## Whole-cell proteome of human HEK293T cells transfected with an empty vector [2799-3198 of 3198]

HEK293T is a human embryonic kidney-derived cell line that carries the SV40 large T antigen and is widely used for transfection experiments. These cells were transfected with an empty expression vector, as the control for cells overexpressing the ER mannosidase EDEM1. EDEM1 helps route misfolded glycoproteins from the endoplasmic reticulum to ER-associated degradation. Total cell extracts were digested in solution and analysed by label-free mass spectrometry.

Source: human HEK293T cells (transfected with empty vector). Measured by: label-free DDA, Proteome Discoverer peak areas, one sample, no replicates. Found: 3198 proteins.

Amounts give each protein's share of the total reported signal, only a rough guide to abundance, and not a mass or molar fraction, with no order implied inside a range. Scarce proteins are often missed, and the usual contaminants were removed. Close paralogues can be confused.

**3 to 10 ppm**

| symbol | protein id | name |
| --- | --- | --- |
| AAK1 | Q2M2I8 | AP2-associated protein kinase 1 |
| ABCF3 | Q9NUQ8 | ATP-binding cassette sub-family F member 3 |
| ABLIM1 | O14639 | Actin-binding LIM protein 1 |
| ACAD8 | Q9UKU7 | Isobutyryl-CoA dehydrogenase, mitochondrial |
| ACBD6 | Q9BR61 | Acyl-CoA-binding domain-containing protein 6 |
| ACOT9 | Q9Y305 | Acyl-coenzyme A thioesterase 9, mitochondrial |
| ACSF2 | Q96CM8 | Medium-chain acyl-CoA ligase ACSF2, mitochondrial |
| ACSF3 | Q4G176 | Malonate--CoA ligase ACSF3, mitochondrial |
| ACY1 | Q03154 | Aminoacylase-1 |
| AGO1 | Q9UL18 | Protein argonaute-1 |
| AGPAT5 | Q9NUQ2 | 1-acyl-sn-glycerol-3-phosphate acyltransferase epsilon |
| ALCAM | Q13740 | CD166 antigen |
| ALDH4A1 | P30038 | Delta-1-pyrroline-5-carboxylate dehydrogenase, mitochondrial |
| ANAPC1 | Q9H1A4 | Anaphase-promoting complex subunit 1 |
| ANK3 | Q12955 | Ankyrin-3 |
| ANKS1A | Q92625 | Ankyrin repeat and SAM domain-containing protein 1A |
| APOOL | Q6UXV4 | MICOS complex subunit MIC27 |
| ARFGAP3 | Q9NP61 | ADP-ribosylation factor GTPase-activating protein 3 |
| ARHGEF1 | Q92888 | Rho guanine nucleotide exchange factor 1 |
| ARHGEF2 | Q92974 | Rho guanine nucleotide exchange factor 2 |
| ARID1B | Q8NFD5 | AT-rich interactive domain-containing protein 1B |
| ARMT1 | Q9H993 | Damage-control phosphatase ARMT1 |
| ARPC1B | O15143 | Actin-related protein 2/3 complex subunit 1B |
| ARPC5L | Q9BPX5 | Actin-related protein 2/3 complex subunit 5-like protein |
| ATP6V1D | Q9Y5K8 | V-type proton ATPase subunit D |
| BAG4 | O95429 | BAG family molecular chaperone regulator 4 |
| BCAT2 | O15382 | Branched-chain-amino-acid aminotransferase, mitochondrial |
| BPHL | Q86WA6 | Serine hydrolase BPHL |
| BPNT2 | Q9NX62 | Golgi-resident adenosine 3',5'-bisphosphate 3'-phosphatase |
| BRD7 | Q9NPI1 | Bromodomain-containing protein 7 |
| BUD23 | O43709 | 18S rRNA (guanine-N(7))-methyltransferase |
| C1orf198 | Q9H425 | Uncharacterized protein C1orf198 |
| CAAP1 | Q9H8G2 | Caspase activity and apoptosis inhibitor 1 |
| CACTIN | Q8WUQ7 | Splicing factor Cactin |
| CAMK1 | Q14012 | Calcium/calmodulin-dependent protein kinase type 1 |
| CBL | P22681 | E3 ubiquitin-protein ligase CBL |
| CC2D1A | Q6P1N0 | Coiled-coil and C2 domain-containing protein 1A |
| CDC123 | O75794 | Translation initiation factor eIF2 assembly protein |
| CDC40 | O60508 | Pre-mRNA-processing factor 17 |
| CEP131 | Q9UPN4 | Centrosomal protein of 131 kDa |
| CEP41 | Q9BYV8 | Centrosomal protein of 41 kDa |
| CFAP36 | Q96G28 | Cilia- and flagella-associated protein 36 |
| CGN | Q9P2M7 | Cingulin |
| CHAF1A | Q13111 | Chromatin assembly factor 1 subunit A |
| CHID1 | Q9BWS9 | Chitinase domain-containing protein 1 |
| CLCC1 | Q96S66 | Chloride channel CLIC-like protein 1 |
| CLIP1 | P30622 | CAP-Gly domain-containing linker protein 1 |
| CLPTM1 | O96005 | Putative lipid scramblase CLPTM1 |
| CMAS | Q8NFW8 | N-acylneuraminate cytidylyltransferase |
| CMBL | Q96DG6 | Carboxymethylenebutenolidase homolog |
| CNBP | P62633 | CCHC-type zinc finger nucleic acid binding protein |
| CNOT4 | O95628 | CCR4-NOT transcription complex subunit 4 |
| COL1A1 | P02452 | Collagen alpha-1(I) chain |
| COMMD1 | Q8N668 | COMM domain-containing protein 1 |
| COQ6 | Q9Y2Z9 | Ubiquinone biosynthesis monooxygenase COQ6, mitochondrial |
| CORO7 | P57737 | Coronin-7 |
| CPNE2 | Q96FN4 | Copine-2 |
| CPNE9 | Q8IYJ1 | Copine-9 |
| CPS1 | P31327 | Carbamoyl-phosphate synthase [ammonia], mitochondrial |
| CPSF2 | Q9P2I0 | Cleavage and polyadenylation specificity factor subunit 2 |
| CREBBP | Q92793 | CREB-binding protein |
| CRELD2 | Q6UXH1 | Protein disulfide isomerase CRELD2 |
| CRLF3 | Q8IUI8 | Cytokine receptor-like factor 3 |
| CRNKL1 | Q9BZJ0 | Crooked neck-like protein 1 |
| CRTC1 | Q6UUV9 | CREB-regulated transcription coactivator 1 |
| CTR9 | Q6PD62 | RNA polymerase-associated protein CTR9 homolog |
| CUL5 | Q93034 | Cullin-5 |
| CXADR | P78310 | Coxsackievirus and adenovirus receptor |
| DCAF1 | Q9Y4B6 | DDB1- and CUL4-associated factor 1 |
| DCTD | P32321 | Deoxycytidylate deaminase |
| DCTN5 | Q9BTE1 | Dynactin subunit 5 |
| DDX31 | Q9H8H2 | ATP-dependent DNA helicase DDX31 |
| DECR1 | Q16698 | 2,4-dienoyl-CoA reductase [(3E)-enoyl-CoA-producing], mitochondrial |
| DERA | Q9Y315 | Deoxyribose-phosphate aldolase |
| DIAPH2 | O60879 | Protein diaphanous homolog 2 |
| DICER1 | Q9UPY3 | Endoribonuclease Dicer |
| DMAP1 | Q9NPF5 | DNA methyltransferase 1-associated protein 1 |
| DNAJC13 | O75165 | DnaJ homolog subfamily C member 13 |
| DNPEP | Q9ULA0 | Aspartyl aminopeptidase |
| DSN1 | Q9H410 | Kinetochore-associated protein DSN1 homolog |
| DSP | P15924 | Desmoplakin |
| DUSP12 | Q9UNI6 | Dual specificity protein phosphatase 12 |
| ECD | O95905 | Protein ecdysoneless homolog |
| EEA1 | Q15075 | Early endosome antigen 1 |
| EEFSEC | P57772 | Selenocysteine-specific elongation factor |
| EIF1AD | Q8N9N8 | Probable RNA-binding protein EIF1AD |
| EIF2B5 | Q13144 | Translation initiation factor eIF2B subunit epsilon |
| EIF2D | P41214 | Eukaryotic translation initiation factor 2D |
| ELP3 | Q9H9T3 | Elongator complex protein 3 |
| ERC1 | Q8IUD2 | ELKS/Rab6-interacting/CAST family member 1 |
| ETFDH | Q16134 | Electron transfer flavoprotein-ubiquinone oxidoreductase, mitochondrial |
| EXOC7 | Q9UPT5 | Exocyst complex component 7 |
| EXOC8 | Q8IYI6 | Exocyst complex component 8 |
| FAM114A2 | Q9NRY5 | Protein FAM114A2 |
| FASTKD2 | Q9NYY8 | FAST kinase domain-containing protein 2, mitochondrial |
| FLAD1 | Q8NFF5 | FAD synthase |
| FLOT2 | Q14254 | Flotillin-2 |
| GATC | O43716 | Glutamyl-tRNA(Gln) amidotransferase subunit C, mitochondrial |
| GATD1 | Q8NB37 | Glutamine amidotransferase-like class 1 domain-containing protein 1 |
| GBA1 | P04062 | Lysosomal acid glucosylceramidase |
| GCAT | O75600 | 2-amino-3-ketobutyrate coenzyme A ligase, mitochondrial |
| GCDH | Q92947 | Glutaryl-CoA dehydrogenase, mitochondrial |
| GEMIN7 | Q9H840 | Gem-associated protein 7 |
| GFPT2 | O94808 | Glutamine--fructose-6-phosphate aminotransferase [isomerizing] 2 |
| GLG1 | Q92896 | Golgi apparatus protein 1 |
| GNB1L | Q9BYB4 | Guanine nucleotide-binding protein subunit beta-like protein 1 |
| GNE | Q9Y223 | Bifunctional UDP-N-acetylglucosamine 2-epimerase/N-acetylmannosamine kinase |
| GOLGA3 | Q08378 | Golgin subfamily A member 3 |
| GOLGA5 | Q8TBA6 | Golgin subfamily A member 5 |
| GPN1 | Q9HCN4 | GPN-loop GTPase 1 |
| GPX8 | Q8TED1 | Probable glutathione peroxidase 8 |
| GSK3A | P49840 | Glycogen synthase kinase-3 alpha |
| GSTM3 | P21266 | Glutathione S-transferase Mu 3 |
| GSTZ1 | O43708 | Maleylacetoacetate isomerase |
| GTF2B | Q00403 | Transcription initiation factor IIB |
| GTF3C2 | Q8WUA4 | General transcription factor 3C polypeptide 2 |
| GTF3C3 | Q9Y5Q9 | General transcription factor 3C polypeptide 3 |
| GTPBP3 | Q969Y2 | 5-taurinomethyluridine-[tRNA] synthase subunit GTPB3, mitochondrial |
| HAUS6 | Q7Z4H7 | HAUS augmin-like complex subunit 6 |
| HDHD3 | Q9BSH5 | Haloacid dehalogenase-like hydrolase domain-containing protein 3 |
| HELLS | Q9NRZ9 | Lymphoid-specific helicase |
| HEXA | P06865 | Beta-hexosaminidase subunit alpha |
| HMGCL | P35914 | Hydroxymethylglutaryl-CoA lyase, mitochondrial |
| HMGN2 | P05204 | Non-histone chromosomal protein HMG-17 |
| HMOX1 | P09601 | Heme oxygenase 1 |
| HOOK3 | Q86VS8 | Protein Hook homolog 3 |
| IKBIP | Q70UQ0 | Inhibitor of nuclear factor kappa-B kinase-interacting protein |
| IMP3 | Q9NV31 | U3 small nucleolar ribonucleoprotein protein IMP3 |
| INCENP | Q9NQS7 | Inner centromere protein |
| INTS13 | Q9NVM9 | Integrator complex subunit 13 |
| INTS9 | Q9NV88 | Integrator complex subunit 9 |
| IPO8 | O15397 | Importin-8 |
| IRF2BP2 | Q7Z5L9 | Interferon regulatory factor 2-binding protein 2 |
| ISY1 | Q9ULR0 | Pre-mRNA-splicing factor ISY1 homolog |
| KATNA1 | O75449 | Katanin p60 ATPase-containing subunit A1 |
| KDM3B | Q7LBC6 | Lysine-specific demethylase 3B |
| KIF1A | Q12756 | Kinesin-like protein KIF1A |
| KIF21A | Q7Z4S6 | Kinesin-like protein KIF21A |
| KIF27 | Q86VH2 | Kinesin-like protein KIF27 |
| KIF7 | Q2M1P5 | Kinesin-like protein KIF7 |
| LARP1B | Q659C4 | La-related protein 1B |
| LEMD3 | Q9Y2U8 | Inner nuclear membrane protein Man1 |
| LEO1 | Q8WVC0 | RNA polymerase-associated protein LEO1 |
| LLGL1 | Q15334 | Lethal(2) giant larvae protein homolog 1 |
| LMF2 | Q9BU23 | Lipase maturation factor 2 |
| LNPK | Q9C0E8 | Endoplasmic reticulum junction formation protein lunapark |
| LRRC41 | Q15345 | Leucine-rich repeat-containing protein 41 |
| LRRFIP1 | Q32MZ4 | Leucine-rich repeat flightless-interacting protein 1 |
| LSM14B | Q9BX40 | Protein LSM14 homolog B |
| MACF1 | Q9UPN3 | Microtubule-actin cross-linking factor 1, isoforms 1/2/3/4/5 |
| MAD1L1 | Q9Y6D9 | Mitotic spindle assembly checkpoint protein MAD1 |
| MAP1A | P78559 | Microtubule-associated protein 1A |
| MAP3K7 | O43318 | Mitogen-activated protein kinase kinase kinase 7 |
| MBNL1 | Q9NR56 | Muscleblind-like protein 1 |
| MBTPS1 | Q14703 | Membrane-bound transcription factor site-1 protease |
| MEAK7 | Q6P9B6 | MTOR-associated protein MEAK7 |
| MED1 | Q15648 | Mediator of RNA polymerase II transcription subunit 1 |
| MED17 | Q9NVC6 | Mediator of RNA polymerase II transcription subunit 17 |
| MED18 | Q9BUE0 | Mediator of RNA polymerase II transcription subunit 18 |
| MED22 | Q15528 | Mediator of RNA polymerase II transcription subunit 22 |
| MEMO1 | Q9Y316 | Protein MEMO1 |
| METTL1 | Q9UBP6 | tRNA (guanine-N(7)-)-methyltransferase |
| METTL13 | Q8N6R0 | eEF1A lysine and N-terminal methyltransferase |
| METTL2B | Q6P1Q9 | tRNA N(3)-cytidine methyltransferase METTL2B |
| METTL3 | Q86U44 | N(6)-adenosine-methyltransferase catalytic subunit METTL3 |
| MGME1 | Q9BQP7 | Mitochondrial genome maintenance exonuclease 1 |
| MICALL1 | Q8N3F8 | MICAL-like protein 1 |
| MLST8 | Q9BVC4 | Target of rapamycin complex subunit LST8 |
| MNAT1 | P51948 | CDK-activating kinase assembly factor MAT1 |
| MOCS3 | O95396 | Adenylyltransferase and sulfurtransferase MOCS3 |
| MOGS | Q13724 | Mannosyl-oligosaccharide glucosidase |
| MOV10 | Q9HCE1 | Helicase MOV-10 |
| MPC2 | O95563 | Mitochondrial pyruvate carrier 2 |
| MPRIP | Q6WCQ1 | Myosin phosphatase Rho-interacting protein |
| MRGBP | Q9NV56 | MRG/MORF4L-binding protein |
| MRPS16 | Q9Y3D3 | Small ribosomal subunit protein bS16m |
| MRPS5 | P82675 | Small ribosomal subunit protein uS5m |
| MTARC1 | Q5VT66 | Mitochondrial amidoxime-reducing component 1 |
| NAA40 | Q86UY6 | N-alpha-acetyltransferase 40 |
| NBN | O60934 | Nibrin |
| NCK1 | P16333 | SH2/SH3 adapter protein NCK1 |
| NDUFS6 | O75380 | NADH dehydrogenase [ubiquinone] iron-sulfur protein 6, mitochondrial |
| NHERF2 | Q15599 | Na(+)/H(+) exchange regulatory cofactor NHE-RF2 |
| NIPBL | Q6KC79 | Nipped-B-like protein |
| NLN | Q9BYT8 | Neurolysin, mitochondrial |
| NOL8 | Q76FK4 | Nucleolar protein 8 |
| NOSIP | Q9Y314 | Nitric oxide synthase-interacting protein |
| NR3C1 | P04150 | Glucocorticoid receptor |
| NSMCE4A | Q9NXX6 | Non-structural maintenance of chromosomes element 4 homolog A |
| NT5C | Q8TCD5 | 5'(3')-deoxyribonucleotidase, cytosolic type |
| NT5DC2 | Q9H857 | 5'-nucleotidase domain-containing protein 2 |
| NTHL1 | P78549 | Endonuclease III-like protein 1 |
| NUCB1 | Q02818 | Nucleobindin-1 |
| NUDCD3 | Q8IVD9 | NudC domain-containing protein 3 |
| NUDT1 | P36639 | Oxidized purine nucleoside triphosphate hydrolase |
| NUDT16 | Q96DE0 | U8 snoRNA-decapping enzyme |
| ORC2 | Q13416 | Origin recognition complex subunit 2 |
| OSBPL11 | Q9BXB4 | Oxysterol-binding protein-related protein 11 |
| P4HA2 | O15460 | Prolyl 4-hydroxylase subunit alpha-2 |
| PAPOLA | P51003 | Poly(A) polymerase alpha |
| PARN | O95453 | Poly(A)-specific ribonuclease PARN |
| PARP2 | Q9UGN5 | Poly [ADP-ribose] polymerase 2 |
| PCM1 | Q15154 | Pericentriolar material 1 protein |
| PDCD2 | Q16342 | Programmed cell death protein 2 |
| PDE6D | O43924 | Retinal rod rhodopsin-sensitive cGMP 3',5'-cyclic phosphodiesterase subunit delta |
| PDPR | Q8NCN5 | Pyruvate dehydrogenase phosphatase regulatory subunit, mitochondrial |
| PEX5 | P50542 | Peroxisomal targeting signal 1 receptor |
| PHAX | Q9H814 | Phosphorylated adapter RNA export protein |
| PHF3 | Q92576 | PHD finger protein 3 |
| PHIP | Q8WWQ0 | PH-interacting protein |
| PIAS1 | O75925 | E3 SUMO-protein ligase PIAS1 |
| PINX1 | Q96BK5 | PIN2/TERF1-interacting telomerase inhibitor 1 |
| PITHD1 | Q9GZP4 | PITH domain-containing protein 1 |
| PLCB3 | Q01970 | 1-phosphatidylinositol 4,5-bisphosphate phosphodiesterase beta-3 |
| PLOD1 | Q02809 | Procollagen-lysine,2-oxoglutarate 5-dioxygenase 1 |
| PLOD3 | O60568 | Multifunctional procollagen lysine hydroxylase and glycosyltransferase LH3 |
| PML | P29590 | Protein PML |
| PNKP | Q96T60 | Bifunctional polynucleotide phosphatase/kinase |
| POLA1 | P09884 | DNA polymerase alpha catalytic subunit |
| POLD1 | P28340 | DNA polymerase delta catalytic subunit |
| POLR1B | Q9H9Y6 | DNA-directed RNA polymerase I subunit RPA2 |
| POLR2D | O15514 | DNA-directed RNA polymerase II subunit RPB4 |
| POLR3C | Q9BUI4 | DNA-directed RNA polymerase III subunit RPC3 |
| POLR3E | Q9NVU0 | DNA-directed RNA polymerase III subunit RPC5 |
| POLRMT | O00411 | DNA-directed RNA polymerase, mitochondrial |
| POM121 | Q96HA1 | Nuclear envelope pore membrane protein POM 121 |
| PON2 | Q15165 | Serum paraoxonase/arylesterase 2 |
| POP4 | O95707 | Ribonuclease P protein subunit p29 |
| PPP1R2 | P41236 | Protein phosphatase inhibitor 2 |
| PPP2R5D | Q14738 | Serine/threonine-protein phosphatase 2A 56 kDa regulatory subunit delta isoform |
| PPP4R3A | Q6IN85 | Serine/threonine-protein phosphatase 4 regulatory subunit 3A |
| PRKACA | P17612 | cAMP-dependent protein kinase catalytic subunit alpha |
| PRKACB | P22694 | cAMP-dependent protein kinase catalytic subunit beta |
| PRKCI | P41743 | Protein kinase C iota type |
| PRMT3 | O60678 | Protein arginine N-methyltransferase 3 |
| PRXL2A | Q9BRX8 | Peroxiredoxin-like 2A |
| PTCD3 | Q96EY7 | Small ribosomal subunit protein mS39 |
| PTGR2 | Q8N8N7 | Prostaglandin reductase 2 |
| PTPRF | P10586 | Receptor-type tyrosine-protein phosphatase F |
| PUM3 | Q15397 | Pumilio homolog 3 |
| Q6ZSR9 | Q6ZSR9 | Uncharacterized protein FLJ45252 |
| RABEP1 | Q15276 | Rab GTPase-binding effector protein 1 |
| RABEPK | Q7Z6M1 | Rab9 effector protein with kelch motifs |
| RANBP9 | Q96S59 | Ran-binding protein 9 |
| RAVER2 | Q9HCJ3 | Ribonucleoprotein PTB-binding 2 |
| RB1 | P06400 | Retinoblastoma-associated protein |
| RBBP5 | Q15291 | Retinoblastoma-binding protein 5 |
| RBM12B | Q8IXT5 | RNA-binding protein 12B |
| RBM19 | Q9Y4C8 | Probable RNA-binding protein 19 |
| RBM5 | P52756 | RNA-binding protein 5 |
| RBM6 | P78332 | RNA-binding protein 6 |
| RELCH | Q9P260 | RAB11-binding protein RELCH |
| RHOT2 | Q8IXI1 | Mitochondrial Rho GTPase 2 |
| ROBO1 | Q9Y6N7 | Roundabout homolog 1 |
| ROCK1 | Q13464 | Rho-associated protein kinase 1 |
| RPAP1 | Q9BWH6 | RNA polymerase II-associated protein 1 |
| RRM2 | P31350 | Ribonucleoside-diphosphate reductase subunit M2 |
| RTF1 | Q92541 | RNA polymerase-associated protein RTF1 homolog |
| RTN3 | O95197 | Reticulon-3 |
| SAMD4B | Q5PRF9 | Protein Smaug homolog 2 |
| SCAF1 | Q9H7N4 | Splicing factor, arginine/serine-rich 19 |
| SDR39U1 | Q9NRG7 | Epimerase family protein SDR39U1 |
| SEC24B | O95487 | Protein transport protein Sec24B |
| SEC24D | O94855 | Protein transport protein Sec24D |
| SEL1L | Q9UBV2 | Protein sel-1 homolog 1 |
| SEPTIN3 | Q9UH03 | Neuronal-specific septin-3 |
| SERPINB1 | P30740 | Leukocyte elastase inhibitor |
| SETD1A | O15047 | Histone-lysine N-methyltransferase SETD1A |
| SGPL1 | O95470 | Sphingosine-1-phosphate lyase 1 |
| SH3BGRL3 | Q9H299 | SH3 domain-binding glutamic acid-rich-like protein 3 |
| SIRT1 | Q96EB6 | NAD-dependent protein deacetylase sirtuin-1 |
| SLU7 | O95391 | Pre-mRNA-splicing factor SLU7 |
| SMAP2 | Q8WU79 | Stromal membrane-associated protein 2 |
| SMARCD2 | Q92925 | SWI/SNF-related matrix-associated actin-dependent regulator of chromatin subfamily D member 2 |
| SMC5 | Q8IY18 | Structural maintenance of chromosomes protein 5 |
| SPATS2L | Q9NUQ6 | SPATS2-like protein |
| SPC24 | Q8NBT2 | Kinetochore protein Spc24 |
| STK10 | O94804 | Serine/threonine-protein kinase 10 |
| STK3 | Q13188 | Serine/threonine-protein kinase 3 |
| STK4 | Q13043 | Serine/threonine-protein kinase 4 |
| STXBP2 | Q15833 | Syntaxin-binding protein 2 |
| SUN2 | Q9UH99 | SUN domain-containing protein 2 |
| SUZ12 | Q15022 | Polycomb protein SUZ12 |
| SWAP70 | Q9UH65 | Switch-associated protein 70 |
| TACC3 | Q9Y6A5 | Transforming acidic coiled-coil-containing protein 3 |
| TAOK2 | Q9UL54 | Serine/threonine-protein kinase TAO2 |
| TBCEL | Q5QJ74 | Tubulin-specific chaperone cofactor E-like protein |
| TBK1 | Q9UHD2 | Serine/threonine-protein kinase TBK1 |
| TCEAL4 | Q96EI5 | Transcription elongation factor A protein-like 4 |
| TDRD3 | Q9H7E2 | Tudor domain-containing protein 3 |
| THAP11 | Q96EK4 | THAP domain-containing protein 11 |
| THOC1 | Q96FV9 | THO complex subunit 1 |
| TJP1 | Q07157 | Tight junction protein 1 |
| TJP2 | Q9UDY2 | Tight junction protein 2 |
| TLK2 | Q86UE8 | Serine/threonine-protein kinase tousled-like 2 |
| TMED2 | Q15363 | Transmembrane emp24 domain-containing protein 2 |
| TMED8 | Q6PL24 | Protein TMED8 |
| TMEM205 | Q6UW68 | Transmembrane protein 205 |
| TMEM43 | Q9BTV4 | Transmembrane protein 43 |
| TNRC6B | Q9UPQ9 | Trinucleotide repeat-containing gene 6B protein |
| TOP3B | O95985 | DNA topoisomerase 3-beta-1 |
| TOR1AIP2 | Q8NFQ8 | Torsin-1A-interacting protein 2 |
| TPBG | Q13641 | Trophoblast glycoprotein |
| TRIM24 | O15164 | Transcription intermediary factor 1-alpha |
| TRIP13 | Q15645 | Pachytene checkpoint protein 2 homolog |
| TTC5 | Q8N0Z6 | Tetratricopeptide repeat protein 5 |
| TXN2 | Q99757 | Thioredoxin, mitochondrial |
| TXNDC9 | O14530 | Thioredoxin domain-containing protein 9 |
| UBAC2 | Q8NBM4 | Ubiquitin-associated domain-containing protein 2 |
| UBFD1 | O14562 | Ubiquitin domain-containing protein UBFD1 |
| UBLCP1 | Q8WVY7 | Ubiquitin-like domain-containing CTD phosphatase 1 |
| UBP1 | Q9NZI7 | Upstream-binding protein 1 |
| UBR5 | O95071 | E3 ubiquitin-protein ligase UBR5 |
| USP15 | Q9Y4E8 | Ubiquitin carboxyl-terminal hydrolase 15 |
| USP47 | Q96K76 | Ubiquitin carboxyl-terminal hydrolase 47 |
| USP8 | P40818 | Ubiquitin carboxyl-terminal hydrolase 8 |
| USP9X | Q93008 | Ubiquitin carboxyl-terminal hydrolase 9X |
| UTRN | P46939 | Utrophin |
| VAC14 | Q08AM6 | Protein VAC14 homolog |
| VCPIP1 | Q96JH7 | Deubiquitinating protein VCPIP1 |
| VIRMA | Q69YN4 | Protein virilizer homolog |
| VMP1 | Q96GC9 | Vacuole membrane protein 1 |
| VPS33B | Q9H267 | Vacuolar protein sorting-associated protein 33B |
| WARS2 | Q9UGM6 | Tryptophan--tRNA ligase, mitochondrial |
| WASF2 | Q9Y6W5 | Actin-binding protein WASF2 |
| WASH6P | Q9NQA3 | WAS protein family homolog 6 |
| WASHC2A | Q641Q2 | WASH complex subunit 2A |
| WASHC2C | Q9Y4E1 | WASH complex subunit 2C |
| WASL | O00401 | Actin nucleation-promoting factor WASL |
| WDR33 | Q9C0J8 | pre-mRNA 3' end processing protein WDR33 |
| WDR46 | O15213 | WD repeat-containing protein 46 |
| WIZ | O95785 | Protein Wiz |
| WRNIP1 | Q96S55 | ATPase WRNIP1 |
| XPC | Q01831 | DNA repair protein complementing XP-C cells |
| YJU2 | Q9BW85 | Splicing factor YJU2 |
| YY1 | P25490 | Transcriptional repressor protein YY1 |
| ZMYND8 | Q9ULU4 | MYND-type zinc finger-containing chromatin reader ZMYND8 |
| ZNF598 | Q86UK7 | E3 ubiquitin-protein ligase ZNF598 |
| ZNF687 | Q8N1G0 | Zinc finger protein 687 |
| ZNHIT6 | Q9NWK9 | Box C/D snoRNA protein 1 |

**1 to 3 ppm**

| symbol | accession | protein name |
| --- | --- | --- |
| ACTR10 | Q9NZ32 | Actin-related protein 10 |
| ARAP1 | Q96P48 | Arf-GAP with Rho-GAP domain, ANK repeat and PH domain-containing protein 1 |
| ASCC3 | Q8N3C0 | Activating signal cointegrator 1 complex subunit 3 |
| AUP1 | Q9Y679 | Lipid droplet-regulating VLDL assembly factor AUP1 |
| CAPN7 | Q9Y6W3 | Calpain-7 |
| CCDC85C | A6NKD9 | Coiled-coil domain-containing protein 85C |
| CHD7 | Q9P2D1 | Chromodomain-helicase-DNA-binding protein 7 |
| CMSS1 | Q9BQ75 | Protein CMSS1 |
| CWC22 | Q9HCG8 | Pre-mRNA-splicing factor CWC22 homolog |
| DDX41 | Q9UJV9 | Probable ATP-dependent RNA helicase DDX41 |
| DDX55 | Q8NHQ9 | ATP-dependent RNA helicase DDX55 |
| FBXO22 | Q8NEZ5 | F-box only protein 22 |
| FCHO2 | Q0JRZ9 | F-BAR domain only protein 2 |
| GATB | O75879 | Glutamyl-tRNA(Gln) amidotransferase subunit B, mitochondrial |
| HS2ST1 | Q7LGA3 | Heparan sulfate 2-O-sulfotransferase 1 |
| JUP | P14923 | Junction plakoglobin |
| L1RE1 | Q9UN81 | LINE-1 retrotransposable element ORF1 protein |
| LLPH | Q9BRT6 | Protein LLP homolog |
| MARK3 | P27448 | MAP/microtubule affinity-regulating kinase 3 |
| MPHOSPH6 | Q99547 | M-phase phosphoprotein 6 |
| MPP2 | Q14168 | MAGUK p55 subfamily member 2 |
| NDUFB7 | P17568 | NADH dehydrogenase [ubiquinone] 1 beta subcomplex subunit 7 |
| NME4 | O00746 | Nucleoside diphosphate kinase, mitochondrial |
| NT5C2 | P49902 | Cytosolic purine 5'-nucleotidase |
| NUP160 | Q12769 | Nuclear pore complex protein Nup160 |
| NUP37 | Q8NFH4 | Nucleoporin Nup37 |
| OSBPL9 | Q96SU4 | Oxysterol-binding protein-related protein 9 |
| OTUD7B | Q6GQQ9 | OTU domain-containing protein 7B |
| PM20D2 | Q8IYS1 | Xaa-Arg dipeptidase |
| POLE2 | P56282 | DNA polymerase epsilon subunit 2 |
| PREPL | Q4J6C6 | Prolyl endopeptidase-like |
| RABGAP1 | Q9Y3P9 | Rab GTPase-activating protein 1 |
| RNF214 | Q8ND24 | RING finger protein 214 |
| SBNO1 | A3KN83 | Protein strawberry notch homolog 1 |
| SHOC2 | Q9UQ13 | Leucine-rich repeat protein SHOC-2 |
| SPECC1L | Q69YQ0 | Cytospin-A |
| SRCAP | Q6ZRS2 | Helicase SRCAP |
| SRR | Q9GZT4 | Serine racemase |
| STAG2 | Q8N3U4 | Cohesin subunit SA-2 |
| SUDS3 | Q9H7L9 | Sin3 histone deacetylase corepressor complex component SDS3 |
| SUOX | P51687 | Sulfite oxidase, mitochondrial |
| TM9SF4 | Q92544 | Transmembrane 9 superfamily member 4 |
| TMEM14C | Q9P0S9 | Transmembrane protein 14C |
| TRMT6 | Q9UJA5 | tRNA (adenine(58)-N(1))-methyltransferase non-catalytic subunit TRM6 |
| TTF2 | Q9UNY4 | Transcription termination factor 2 |
| UBXN6 | Q9BZV1 | UBX domain-containing protein 6 |
| VPS11 | Q9H270 | Vacuolar protein sorting-associated protein 11 homolog |
| VWA8 | A3KMH1 | von Willebrand factor A domain-containing protein 8 |
| WASF1 | Q92558 | Actin-binding protein WASF1 |
| ZMYM4 | Q5VZL5 | Zinc finger MYM-type protein 4 |

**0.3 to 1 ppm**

| gene name | accession | protein |
| --- | --- | --- |
| COQ5 | Q5HYK3 | 2-methoxy-6-polyprenyl-1,4-benzoquinol methylase, mitochondrial |
| ELP1 | O95163 | Elongator complex protein 1 |
| GGPS1 | O95749 | Geranylgeranyl pyrophosphate synthase |
| GOLGA4 | Q13439 | Golgin subfamily A member 4 |
| GPRASP2 | Q96D09 | G-protein coupled receptor-associated sorting protein 2 |
| RPP30 | P78346 | Ribonuclease P protein subunit p30 |
| RRM2B | Q7LG56 | Ribonucleoside-diphosphate reductase subunit M2 B |
| SRGAP2C | P0DJJ0 | SLIT-ROBO Rho GTPase-activating protein 2C |
| TP53I3 | Q53FA7 | Quinone oxidoreductase PIG3 |

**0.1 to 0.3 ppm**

| symbol | protein id | description |
| --- | --- | --- |
| RYR2 | Q92736 | Ryanodine receptor 2 |